== SCO4919 (Oxidoreductase) in Streptomyces coelicolor ==

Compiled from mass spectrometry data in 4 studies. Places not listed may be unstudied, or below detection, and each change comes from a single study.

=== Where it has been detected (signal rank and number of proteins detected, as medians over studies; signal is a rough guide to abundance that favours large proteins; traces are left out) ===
- cultured cells — no. 530 of 1900 (4 studies, 370 to 620)

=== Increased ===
- Streptomyces coelicolor colonies grown on SFM agar; strain 2H1I vs wild type: 2.7x (n=3)
- Streptomyces coelicolor colonies grown on SFM agar; strain 9H1A vs wild type: 1.9x (n=3)